**Arabidopsis thaliana VIPP1 (Membrane-associated protein VIPP1, chloroplastic)**

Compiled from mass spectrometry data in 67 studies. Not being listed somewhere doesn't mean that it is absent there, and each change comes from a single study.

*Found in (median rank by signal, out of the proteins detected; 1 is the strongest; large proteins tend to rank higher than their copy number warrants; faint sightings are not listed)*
- rosette — no. 470 of 4600 (2 studies, 440 to 500)
- leaf — no. 430 of 2300 (16 studies, middle half 320 to 570)
- seedling — no. 650 of 3800 (21 studies, middle half 470 to 870)
- whole plant — no. 720 of 4500 (4 studies, 270 to 1700)
- leaf epidermis — no. 700 of 3700 (1 study)
- shoot — no. 800 of 4400 (5 studies, 500 to 2800)
- seedling (Arabidopsis thaliana with Actinacidiphila cocklensis) — no. 620 of 2400 (1 study)
- leaf epidermis (Arabidopsis thaliana with Fusarium graminearum) — no. 780 of 3600 (1 study)
- seedling (Arabidopsis thaliana with Actinacidiphila bryophytorum) — no. 690 of 2400 (1 study)
- seed — no. 1900 of 7800 (1 study)
- dry seed — no. 1300 of 2800 (1 study)
- cell suspension culture — no. 1800 of 4800 (1 study)
- root — no. 3000 of 6200 (2 studies, 910 to 5200)

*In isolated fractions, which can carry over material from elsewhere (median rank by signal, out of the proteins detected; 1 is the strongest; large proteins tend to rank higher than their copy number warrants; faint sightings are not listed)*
- leaf, plasmodesmata — no. 23 of 150 (1 study)
- leaf, chloroplasts — no. 130 of 1400 (1 study)
- thylakoid, stroma lamellae — no. 75 of 410 (1 study)
- shoot, thylakoids — no. 230 of 2600 (1 study)
- leaf, cell wall — no. 270 of 2300 (1 study)
- leaf, membranes — no. 300 of 2600 (1 study)
- leaf nuclei, nuclear extract — no. 240 of 1600 (1 study)
- leaf, soluble fraction — no. 330 of 2000 (2 studies, 220 to 430)
- seed, monosomes — no. 590 of 6300 (1 study)
- leaf, thylakoid membranes — no. 310 of 1600 (2 studies)
- chloroplasts — no. 490 of 3700 (1 study)
- inflorescence, nuclei-enriched extract — no. 630 of 3200 (1 study)
- cultured cells, clathrin-coated vesicles — no. 690 of 3400 (1 study)
- seed, polysomes — no. 1400 of 5300 (1 study)
- root, plasma membrane — no. 1400 of 4800 (1 study)

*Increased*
- YFP-AFP2 overexpression vs Col-0 wild type — dry seeds of Arabidopsis thaliana — 2.5x (n=3)
- Cvi-0 vs Col-0, imbibed seeds, polysomal fraction — seeds of Arabidopsis thaliana accession Cvi-0 vs seeds of Arabidopsis thaliana accession Col-0 — 6.1x (n=3)
- 24 h white light vs 0 h (etiolated) — whole seedlings of Arabidopsis thaliana Col-0 grown 3 days in the dark — 1.9x (n=3)
- 72 h white light vs 0 h (etiolated) — whole seedlings of Arabidopsis thaliana Col-0 grown 3 days in the dark — 2.7x (n=3)
- 96 h white light vs 0 h (etiolated) — whole seedlings of Arabidopsis thaliana Col-0 grown 3 days in the dark — 3.1x (n=3)
- bpg2-2 mutant vs wild type — 3-day-old Arabidopsis thaliana seedlings — 2.5x (n=3)
- heterozygous uS10c deletion vs wild type — 3-day-old Arabidopsis thaliana seedlings — 3x (n=3)
- carbon starvation vs control with carbon — Arabidopsis thaliana Col-0 plants — 1.9x (n=4)
- nitrogen starvation vs control with nitrogen, in atg5 knockout — Arabidopsis thaliana plants — 2.2x (n=4)
- nitrogen starvation vs control with nitrogen, in atg7 knockout — Arabidopsis thaliana plants — 2.3x (n=4)

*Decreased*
- amiNAA10 knockdown vs wild type — leaves of Arabidopsis thaliana — 1.7x (n=3)
- 150 mM NaCl for 2 days vs untreated, in Col-0 — seedlings of Arabidopsis thaliana Col-0 — 4.3x (n=3)
- lincomycin vs untreated, in Col-0 — 6-day-old Arabidopsis thaliana Col-0 seedlings — 2.7x (n=3)
- lincomycin vs untreated, in gun1-102 mutant — 6-day-old Arabidopsis thaliana gun1-102 mutant seedlings — 2.6x (n=3)
- carbon starvation vs control with carbon, in atg8 nine-gene mutant — Arabidopsis thaliana plants — 2.2x (n=4)

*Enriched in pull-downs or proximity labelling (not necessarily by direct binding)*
- ACINUS-VENUS-TurboID pull-down vs YFP-TurboID control pull-down — anti-GFP pull-downs from nucleus-enriched extracts of 10-day-old Arabidopsis thaliana seedlings — quantified only in ACINUS bait (n=3)